# atp5f1c.S (ATP synthase subunit gamma) in Xenopus laevis

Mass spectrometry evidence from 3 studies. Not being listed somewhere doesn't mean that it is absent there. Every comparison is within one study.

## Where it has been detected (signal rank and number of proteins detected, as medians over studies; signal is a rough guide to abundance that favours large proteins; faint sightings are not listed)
- animal cap blastomeres | #75 of 740 (1 study)
- oocytes | #1300 of 5100 (1 study)

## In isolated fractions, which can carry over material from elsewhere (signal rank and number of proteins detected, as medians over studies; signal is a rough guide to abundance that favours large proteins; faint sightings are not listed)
- D11 blastomere, aspirated subcellular portion | #300 of 1200 (1 study)